# Lyzl6 Lysozyme in Rattus norvegicus

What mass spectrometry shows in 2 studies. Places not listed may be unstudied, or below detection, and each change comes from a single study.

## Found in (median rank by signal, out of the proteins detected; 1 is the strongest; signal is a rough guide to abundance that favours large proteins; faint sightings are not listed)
  Sertoli cells — rank 1700 of 4400 (1 study)
  spermatids — rank 2500 of 4200 (1 study)
  testis — rank 3000 of 5600 (1 study)